Title: Tmem67 (Meckelin), Mus musculus [Q8BR76]

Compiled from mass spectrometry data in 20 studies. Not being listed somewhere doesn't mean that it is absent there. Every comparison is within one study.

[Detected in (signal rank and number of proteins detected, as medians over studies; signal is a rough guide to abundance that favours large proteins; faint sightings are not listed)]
• retina	rank 2700 of 6100 (5 studies, 1000 to 4000)
• round spermatids	rank 3000 of 7000 (1 study)
• embryonic fibroblasts	rank 4100 of 9000 (1 study)
• cortical astrocytes	rank 3500 of 6500 (1 study)
• brain endothelial cells	rank 4200 of 7200 (1 study)
• MIN6 cells	rank 4700 of 8300 (1 study)
• glomeruli	rank 5200 of 9700 (1 study)
• large intestine	rank 4600 of 7300 (1 study)
• thoracic aorta	rank 5100 of 7900 (1 study)
• kidney glomerulus	rank 5400 of 8800 (1 study)
• forebrain	rank 5100 of 7600 (1 study)
• lung	rank 5800 of 9100 (3 studies, 3400 to 6200)
• fibroblasts	rank 5500 of 7900 (1 study)

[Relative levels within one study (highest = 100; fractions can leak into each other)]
• brain 100, large intestine 46, lung 46, gonadal adipose tissue 36, down to subcutaneous white adipose tissue 34

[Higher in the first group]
• phagosomes isolated from RAW264.7 mouse macrophages | IFN-γ activation vs resting | quantified only in IFN-γ (n=3)
• sorted male germ cells from mouse testis | zygotene vs leptotene spermatocytes | 2.3-fold (n=3)
• sorted male germ cells from mouse testis | early pachytene vs zygotene spermatocytes | 3.5-fold (n=3)

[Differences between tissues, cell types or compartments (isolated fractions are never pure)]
• Mus musculus | outer nuclear layer vs photoreceptor segments, in control mice | 1.5-fold lower (n=6)